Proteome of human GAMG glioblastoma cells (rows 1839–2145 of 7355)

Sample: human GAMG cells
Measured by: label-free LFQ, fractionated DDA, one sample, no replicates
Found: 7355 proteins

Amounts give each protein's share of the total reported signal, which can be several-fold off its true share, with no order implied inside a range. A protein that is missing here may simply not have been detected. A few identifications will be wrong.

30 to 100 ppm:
ABHD11 – sn-1-specific diacylglycerol lipase ABHD11 [Q8NFV4]
ACOT1 – Acyl-coenzyme A thioesterase 1 [Q86TX2]
ACT – Actin-like protein [Q562Z4]
ADD1 – Alpha-adducin [P35611]
ADD3 – Gamma-adducin [Q9UEY8]
ADPRS – ADP-ribosylhydrolase ARH3 [Q9NX46]
AFDN – Afadin [P55196]
AK3 – GTP:AMP phosphotransferase AK3, mitochondrial [Q9UIJ7]
ALDH3A2 – Aldehyde dehydrogenase family 3 member A2 [P51648]
AMPH – Amphiphysin [P49418]
ANAPC1 – Anaphase-promoting complex subunit 1 [Q9H1A4]
ANAPC7 – Anaphase-promoting complex subunit 7 [Q9UJX3]
ANKLE2 – Ankyrin repeat and LEM domain-containing protein 2 [Q86XL3]
ANXA8L1 – Annexin A8-like protein 1 [Q5VT79]
AP3S1 – AP-3 complex subunit sigma-1 [Q92572]
ARF6 – ADP-ribosylation factor 6 [P62330]
ATP1B1 – Sodium/potassium-transporting ATPase subunit beta-1 [P05026]
ATP5ME – ATP synthase F(0) complex subunit e, mitochondrial [P56385]
ATP6V0D1 – V-type proton ATPase subunit d 1 [P61421]
ATP6V1G1 – V-type proton ATPase subunit G 1 [O75348]
ATRX – Transcriptional regulator ATRX [A4LAA3]
BCAS2 – Pre-mRNA-splicing factor SPF27 [O75934]
BCCIP – BRCA2 and CDKN1A-interacting protein [Q9P287]
BMS1 – Ribosome biogenesis protein BMS1 homolog [Q14692]
BPNT1 – 3'(2'),5'-bisphosphate nucleotidase 1 [O95861]
CAMK2D – Calcium/calmodulin-dependent protein kinase type II subunit delta [Q13557]
CAVIN3 – Caveolae-associated protein 3 [Q969G5]
CBR3 – Carbonyl reductase [NADPH] 3 [O75828]
CCDC124 – Coiled-coil domain-containing protein 124 [Q96CT7]
CCDC50 – Coiled-coil domain-containing protein 50 [Q8IVM0]
CCDC6 – Coiled-coil domain-containing protein 6 [Q16204]
CCDC86 – Coiled-coil domain-containing protein 86 [Q9H6F5]
CCT6B – T-complex protein 1 subunit zeta-2 [Q92526]
CD47 – Leukocyte surface antigen CD47 [Q08722]
CD63 – CD63 antigen [P08962]
CDC42BPA – Serine/threonine-protein kinase MRCK alpha [Q5VT25]
CDK2 – Cyclin-dependent kinase 2 [P24941]
CDK5 – Cyclin-dependent kinase 5 [Q00535]
CDK5RAP3 – CDK5 regulatory subunit-associated protein 3 [Q96JB5]
CDK6 – Cyclin-dependent kinase 6 [Q00534]
CELF1 – CUGBP Elav-like family member 1 [Q92879]
CHD1 – Chromodomain-helicase-DNA-binding protein 1 [O14646]
CHERP – Calcium homeostasis endoplasmic reticulum protein [Q8IWX8]
CIAPIN1 – Anamorsin [Q6FI81]
CIT – Citron Rho-interacting kinase [O14578]
COA3 – Cytochrome c oxidase assembly factor 3 homolog, mitochondrial [Q9Y2R0]
COPS6 – COP9 signalosome complex subunit 6 [Q7L5N1]
COX20 – Cytochrome c oxidase assembly protein COX20, mitochondrial [Q5RI15]
CPSF2 – Cleavage and polyadenylation specificity factor subunit 2 [Q9P2I0]
CRAT – Carnitine O-acetyltransferase [P43155]
CSNK1A1/CSNK1A1L – Casein kinase I isoform alpha [P48729]
CSTF3 – Cleavage stimulation factor subunit 3 [Q12996]
CUL3 – Cullin-3 [Q13618]
CYB5R1 – NADH-cytochrome b5 reductase 1 [Q9UHQ9]
DAP – Death-associated protein 1 [P51397]
DAP3 – Small ribosomal subunit protein mS29 [P51398]
DAZAP1/MEF2D fusion – DAZAP1/MEF2D fusion protein [Q5IRN2]
DCTN4 – Dynactin subunit 4 [Q9UJW0]
DDX20 – Probable ATP-dependent RNA helicase DDX20 [Q9UHI6]
DDX47 – Probable ATP-dependent RNA helicase DDX47 [Q9H0S4]
DHX16 – Pre-mRNA-splicing factor ATP-dependent RNA helicase DHX16 [O60231]
DHX36 – ATP-dependent DNA/RNA helicase DHX36 [Q9H2U1]
DIABLO – Diablo IAP-binding mitochondrial protein [Q9NR28]
DIMT1 – Dimethyladenosine transferase [Q9UNQ2]
DIS3L2 – DIS3-like exonuclease 2 [Q8IYB7]
DKFZp686M0430 – Uncharacterized protein DKFZp686M0430 [Q5CZB5]
DNAJC3 – DnaJ homolog subfamily C member 3 [Q13217]
DNTTIP2 – Deoxynucleotidyltransferase terminal-interacting protein 2 [Q5QJE6]
DPM1 – Dolichol-phosphate mannosyltransferase subunit 1 [O60762]
EHBP1L1 – EH domain-binding protein 1-like protein 1 [Q8N3D4]
EIF2B2 – Translation initiation factor eIF2B subunit beta [P49770]
ELAC2 – Zinc phosphodiesterase ELAC protein 2 [Q9BQ52]
ELOVL5 – Very long chain fatty acid elongase 5 [Q9NYP7]
ENSA – Alpha-endosulfine [O43768]
EPS15 – Epidermal growth factor receptor substrate 15 [P42566]
ERGIC3 – Endoplasmic reticulum-Golgi intermediate compartment protein 3 [Q9Y282]
ETHE1 – Persulfide dioxygenase ETHE1, mitochondrial [O95571]
EXOSC4 – Exosome complex component RRP41 [Q9NPD3]
FHOD1 – FH1/FH2 domain-containing protein 1 [Q9Y613]
FKBP10 – Peptidyl-prolyl cis-trans isomerase FKBP10 [Q96AY3]
FKBP15 – FK506-binding protein 15 [Q5T1M5]
GBA1 – Lysosomal acid glucosylceramidase [P04062]
GCLC – Glutamate--cysteine ligase catalytic subunit [P48506]
GEMIN4 – Gem (Nuclear organelle) associated protein 4 [Q8WUM5]
GLG1 – Golgi apparatus protein 1 [Q92896]
GMPPB – Mannose-1-phosphate guanylyltransferase catalytic subunit beta [Q9Y5P6]
GNA13 – Guanine nucleotide-binding protein subunit alpha-13 [Q14344]
GNG5 – Guanine nucleotide-binding protein G(I)/G(S)/G(O) subunit gamma-5 [P63218]
GNL1 – Guanine nucleotide-binding protein-like 1 [P36915]
GOLGA2 – Golgin subfamily A member 2 [Q08379]
GORASP2 – Golgi reassembly-stacking protein 2 [Q9H8Y8]
GRIPAP1 – GRIP1-associated protein 1 [Q4V328]
GSDME – Gasdermin-E [O60443]
GTF2F1 – General transcription factor IIF subunit 1 [P35269]
HDAC4 – Histone deacetylase 4 [P56524]
HIP1 – Huntingtin-interacting protein 1 [O00291]
HIP1R – Huntingtin-interacting protein 1-related protein [O75146]
HMBS – Porphobilinogen deaminase [P08397]
HMOX1 – Heme oxygenase 1 [P09601]
HMOX2 – Heme oxygenase 2 [P30519]
HSP90AB4P – Putative heat shock protein HSP 90-beta 4 [Q58FF6]
HTT – Huntingtin [P42858]
IFI16 – Gamma-interferon-inducible protein 16 [Q16666]
IFT25 – Intraflagellar transport protein 25 homolog [Q9Y547]
ILKAP – Integrin-linked kinase-associated serine/threonine phosphatase 2C [Q9H0C8]
IPO8 – Importin-8 [O15397]
IRF2BP2 – Interferon regulatory factor 2-binding protein 2 [Q7Z5L9]
IRGQ – Immunity-related GTPase family Q protein [Q8WZA9]
ITGA2 – Integrin alpha-2 [P17301]
ITGA5 – Integrin alpha-5 [P08648]
KDM1A – Lysine-specific histone demethylase 1A [O60341]
KDM3B – Lysine-specific demethylase 3B [Q7LBC6]
KIAA1033 – KIAA1033 protein [B7ZKT9]
KNTC1 – Kinetochore-associated protein 1 [P50748]
KRT10 – Keratin, type I cytoskeletal 10 [P13645]
KRT9 – Keratin, type I cytoskeletal 9 [P35527]
LACTB – Serine beta-lactamase-like protein LACTB, mitochondrial [P83111]
LANCL1 – Glutathione S-transferase LANCL1 [O43813]
LIG3 – DNA ligase 3 [P49916]
LIN7C – Protein lin-7 homolog C [Q9NUP9]
LNPK – Endoplasmic reticulum junction formation protein lunapark [Q9C0E8]
LPCAT1 – Lysophosphatidylcholine acyltransferase 1 [Q8NF37]
LZTFL1 – Leucine zipper transcription factor-like protein 1 [Q9NQ48]
MAP2K1 – Dual specificity mitogen-activated protein kinase kinase 1 [Q02750]
MAP4K4 – non-specific serine/threonine protein kinase [E7EN19]
MAP7D1 – MAP7 domain-containing protein 1 [Q3KQU3]
MAPK14 – Mitogen-activated protein kinase 14 [Q16539]
MAPK3 – Mitogen-activated protein kinase 3 [P27361]
MET – Hepatocyte growth factor receptor [P08581]
MIA3 – Transport and Golgi organization protein 1 homolog [Q5JRA6]
MPRIP – Myosin phosphatase Rho interacting protein [H0Y2S9]
MRI1 – Methylthioribose-1-phosphate isomerase [Q9BV20]
MRPL11 – Large ribosomal subunit protein uL11m [Q9Y3B7]
MRPL13 – Large ribosomal subunit protein uL13m [Q9BYD1]
MRPL38 – Large ribosomal subunit protein mL38 [Q96DV4]
MRPS23 – Small ribosomal subunit protein mS23 [Q9Y3D9]
MRPS27 – Small ribosomal subunit protein mS27 [Q92552]
MRPS5 – Small ribosomal subunit protein uS5m [P82675]
MRPS9 – Small ribosomal subunit protein uS9m [P82933]
MTCL1 – Microtubule cross-linking factor 1 [Q9Y4B5]
MTOR – Serine/threonine-protein kinase mTOR [P42345]
MVK – Mevalonate kinase [Q03426]
MXRA7 – Matrix-remodeling-associated protein 7 [P84157]
MYL9 – Myosin regulatory light polypeptide 9 [P24844]
MYO5A – Unconventional myosin-Va [Q9Y4I1]
MYO9B – Unconventional myosin-IXb [Q13459]
NAA25 – N-alpha-acetyltransferase 25, NatB auxiliary subunit [Q14CX7]
NAPG – Gamma-soluble NSF attachment protein [Q99747]
NDUFA4 – Cytochrome c oxidase subunit NDUFA4 [O00483]
NDUFA5 – NADH dehydrogenase [ubiquinone] 1 alpha subcomplex subunit 5 [Q16718]
NDUFA8 – NADH dehydrogenase [ubiquinone] 1 alpha subcomplex subunit 8 [P51970]
NDUFV1 – NADH dehydrogenase [ubiquinone] flavoprotein 1, mitochondrial [P49821]
NEDD8-MDP1 – Magnesium-dependent phosphatase 1 [E9PL57]
NELFB – Negative elongation factor B [Q8WX92]
NENF – Neudesin [Q9UMX5]
NEXN – Nexilin [Q0ZGT2]
NFKB2 – Nuclear factor NF-kappa-B p100 subunit [Q00653]
NFS1 – Cysteine desulfurase [Q9Y697]
NIFK – MKI67 FHA domain-interacting nucleolar phosphoprotein [Q9BYG3]
NIPSNAP2 – Protein NipSnap homolog 2 [O75323]
NOB1 – RNA-binding protein NOB1 [Q9ULX3]
NOC2L – Nucleolar complex protein 2 homolog [Q9Y3T9]
NOC4L – Nucleolar complex protein 4 homolog [Q9BVI4]
NQO2 – Ribosyldihydronicotinamide dehydrogenase [quinone] [P16083]
NR3C1 – Glucocorticoid receptor [P04150]
NT5C2 – Cytosolic purine 5'-nucleotidase [P49902]
NUDCD3 – NudC domain-containing protein 3 [Q8IVD9]
NUP188 – Nucleoporin NUP188 [Q5SRE5]
NUP37 – Nucleoporin Nup37 [Q8NFH4]
OAS3 – 2'-5'-oligoadenylate synthase 3 [Q9Y6K5]
PAPOLA – Poly(A) polymerase alpha [P51003]
PARN – Poly(A)-specific ribonuclease PARN [O95453]
PBDC1 – Protein PBDC1 [Q9BVG4]
PCYT1A – Choline-phosphate cytidylyltransferase A [P49585]
PDIA5 – Protein disulfide-isomerase A5 [Q14554]
PELO – Protein pelota homolog [Q9BRX2]
PHIP – PH-interacting protein [Q8WWQ0]
PIGS – GPI-anchor transamidase component PIGS [Q96S52]
PIN1 – Peptidyl-prolyl cis-trans isomerase NIMA-interacting 1 [Q13526]
PIN4 – Peptidyl-prolyl cis-trans isomerase NIMA-interacting 4 [Q9Y237]
PITPNA – Phosphatidylinositol transfer protein alpha isoform [Q00169]
PLPBP – Pyridoxal phosphate homeostasis protein [O94903]
PLS1 – Plastin-1 [Q14651]
PM20D2 – Xaa-Arg dipeptidase [Q8IYS1]
POGLUT3 – Protein O-glucosyltransferase 3 [Q7Z4H8]
POLA2 – DNA polymerase alpha subunit B [Q14181]
POLDIP2 – Polymerase delta-interacting protein 2 [Q9Y2S7]
POLDIP3 – Polymerase delta-interacting protein 3 [Q9BY77]
PPA2 – Inorganic pyrophosphatase 2, mitochondrial [Q9H2U2]
PPAT – Amidophosphoribosyltransferase [Q06203]
PPFIA1 – Liprin-alpha-1 [Q13136]
PPIH – Peptidyl-prolyl cis-trans isomerase H [O43447]
PPIL1 – Peptidyl-prolyl cis-trans isomerase-like 1 [Q9Y3C6]
PPIL4 – Peptidyl-prolyl cis-trans isomerase-like 4 [Q8WUA2]
PPP1R8 – Nuclear inhibitor of protein phosphatase 1 [Q12972]
PPP4C – Serine/threonine-protein phosphatase 4 catalytic subunit [P60510]
PPP4R1 – Serine/threonine-protein phosphatase 4 regulatory subunit 1 [Q8TF05]
PPP6R2 – Serine/threonine-protein phosphatase 6 regulatory subunit 2 [O75170]
PPWD1 – Peptidylprolyl isomerase domain and WD repeat-containing protein 1 [Q96BP3]
PRIM2 – DNA primase large subunit [P49643]
PRPSAP2 – Phosphoribosyl pyrophosphate synthase-associated protein 2 [O60256]
PSMB9 – Proteasome subunit beta type-9 [P28065]
PSME4 – Proteasome activator complex subunit 4 [Q14997]
PSMF1 – Proteasome inhibitor PI31 subunit [Q92530]
PSMG1 – Proteasome assembly chaperone 1 [O95456]
PSMG2 – Proteasome assembly chaperone 2 [Q969U7]
PTGES2 – Prostaglandin E synthase 2 [Q9H7Z7]
PTK7 – Inactive tyrosine-protein kinase 7 [Q13308]
PTRHD1 – Putative peptidyl-tRNA hydrolase PTRHD1 [Q6GMV3]
PUM3 – Pumilio homolog 3 [Q15397]
PWP1 – Periodic tryptophan protein 1 homolog [Q13610]
PYCR1 – Pyrroline-5-carboxylate reductase 1, mitochondrial [P32322]
QSOX2 – Sulfhydryl oxidase 2 [Q6ZRP7]
QTRT2 – Queuine tRNA-ribosyltransferase accessory subunit 2 [Q9H974]
RAB3GAP1 – Rab3 GTPase-activating protein catalytic subunit [Q15042]
RAB3GAP2 – Rab3 GTPase-activating protein non-catalytic subunit [Q9H2M9]
RAB8A – Ras-related protein Rab-8A [P61006]
RACGAP1 – Rac GTPase-activating protein 1 [Q9H0H5]
RAE1 – mRNA export factor RAE1 [P78406]
RAP1GDS1 – Rap1 GTPase-GDP dissociation stimulator 1 [P52306]
RBM12B – RNA-binding protein 12B [Q8IXT5]
RDH11 – Retinol dehydrogenase 11 [Q8TC12]
RHOG – Rho-related GTP-binding protein RhoG [P84095]
RICTOR – Rapamycin-insensitive companion of mTOR [Q6R327]
RIF1 – Telomere-associated protein RIF1 [Q5UIP0]
RIPK1 – Receptor-interacting serine/threonine-protein kinase 1 [Q13546]
RMDN1 – Regulator of microtubule dynamics protein 1 [Q96DB5]
RNF40 – E3 ubiquitin-protein ligase BRE1B [O75150]
RNMT – mRNA cap guanine-N(7) methyltransferase [O43148]
RPLP1 – Large ribosomal subunit protein P1 [P05386]
RTF1 – RNA polymerase-associated protein RTF1 homolog [Q92541]
SASH1 – SAM and SH3 domain-containing protein 1 [O94885]
SCAMP1 – Secretory carrier-associated membrane protein 1 [O15126]
SCFD1 – Sec1 family domain-containing protein 1 [Q8WVM8]
SCYL1 – N-terminal kinase-like protein [Q96KG9]
SDCBP – Syntenin-1 [O00560]
SDHB – Succinate dehydrogenase [ubiquinone] iron-sulfur subunit, mitochondrial [P21912]
SEC24A – Protein transport protein Sec24A [O95486]
SEL1L – Protein sel-1 homolog 1 [Q9UBV2]
SERPINB1 – Leukocyte elastase inhibitor [P30740]
SH3GLB2 – Endophilin-B2 [Q9NR46]
SHTN1 – Shootin-1 [A0MZ66]
SLC16A2 – Monocarboxylate transporter 8 [P36021]
SLC4A1AP – Kanadaptin [Q9BWU0]
SNAP23 – Synaptosomal-associated protein 23 [O00161]
SNRPC – U1 small nuclear ribonucleoprotein C [P09234]
SNW1 – SNW domain-containing protein 1 [Q13573]
SPARC – SPARC [P09486]
SPC24 – Kinetochore protein Spc24 [K7EJH0]
SRSF5 – Serine/arginine-rich splicing factor 5 [Q13243]
SRXN1 – Sulfiredoxin-1 [Q9BYN0]
STAG2 – Cohesin subunit SA-2 [Q8N3U4]
STAM – Signal transducing adapter molecule 1 [Q92783]
STAT2 – Signal transducer and activator of transcription 2 [P52630]
STEAP3 – Metalloreductase STEAP3 [Q658P3]
STK10 – Serine/threonine-protein kinase 10 [O94804]
STT3B – Dolichyl-diphosphooligosaccharide--protein glycosyltransferase subunit STT3B [Q8TCJ2]
SYNE1 – Nesprin-1 [Q8NF91]
SYNE2 – Nesprin-2 [Q8WXH0]
SYNPO – SYNPO protein [A7MD96]
TAP1 – Antigen peptide transporter 1 [Q03518]
TAPBP – Tapasin [O15533]
TARDBP – TAR DNA-binding protein 43 [Q13148]
TASOR – Protein TASOR [Q9UK61]
THOC1 – THO complex subunit 1 [Q96FV9]
TIMM50 – Mitochondrial import inner membrane translocase subunit TIM50 [Q3ZCQ8]
TM9SF1 – Transmembrane 9 superfamily member 1 [O15321]
TM9SF3 – Transmembrane 9 superfamily member 3 [Q9HD45]
TMX2 – Thioredoxin-related transmembrane protein 2 [Q9Y320]
TOR1AIP1 – Torsin-1A-interacting protein 1 [Q5JTV8]
TOR1AIP2 – Torsin-1A-interacting protein 2 [Q8NFQ8]
TPMT – Thiopurine S-methyltransferase [P51580]
TPP1 – Tripeptidyl-peptidase 1 [O14773]
TRRAP – Transformation/transcription domain associated protein [F2Z2U4]
TSFM – Elongation factor Ts, mitochondrial [P43897]
TSPO – Translocator protein [P30536]
TTF2 – Transcription termination factor 2 [Q9UNY4]
TTLL12 – Tubulin--tyrosine ligase-like protein 12 [Q14166]
TUBB8 – Tubulin beta-8 chain [Q3ZCM7]
TUBGCP2 – Gamma-tubulin complex component 2 [Q9BSJ2]
UBE2D3 – Ubiquitin-conjugating enzyme E2 D3 [P61077]
UBE2S – Ubiquitin-conjugating enzyme E2 S [Q16763]
UBE2T – Ubiquitin-conjugating enzyme E2 T [Q9NPD8]
UBE3A – Ubiquitin-protein ligase E3A [Q05086]
UBL5 – Ubiquitin-like protein 5 [Q9BZL1]
UBQLN2 – Ubiquilin-2 [Q9UHD9]
UBR5 – E3 ubiquitin-protein ligase UBR5 [O95071]
UCHL5 – Ubiquitin carboxyl-terminal hydrolase isozyme L5 [Q9Y5K5]
UQCRH/UQCRHL – Cytochrome b-c1 complex subunit 6, mitochondrial [P07919]
USP39 – Ubiquitin carboxyl-terminal hydrolase 39 [Q53GS9]
USP47 – Ubiquitin carboxyl-terminal hydrolase 47 [Q96K76]
UTP15 – U3 small nucleolar RNA-associated protein 15 homolog [Q8TED0]
VAMP7 – Vesicle-associated membrane protein 7 [P51809]
VASP – Vasodilator-stimulated phosphoprotein [P50552]
VCPIP1 – Deubiquitinating protein VCPIP1 [Q96JH7]
WASHC5 – WASH complex subunit 5 [Q12768]
WDR12 – Ribosome biogenesis protein WDR12 [Q9GZL7]
WDR43 – WD repeat-containing protein 43 [Q15061]
WDR44 – WD repeat-containing protein 44 [Q5JSH3]
WDR55 – WD repeat-containing protein 55 [Q9H6Y2]
WNK1 – Serine/threonine-protein kinase WNK1 [Q9H4A3]
XAB2 – Pre-mRNA-splicing factor SYF1 [Q9HCS7]
YES1 – Tyrosine-protein kinase Yes [P07947]
ZC3H14 – Zinc finger CCCH domain-containing protein 14 [Q6PJT7]
ZC3H18 – Zinc finger CCCH domain-containing protein 18 [Q86VM9]
ZMPSTE24 – CAAX prenyl protease 1 homolog [O75844]
ZNF638 – Zinc finger protein 638 [Q14966]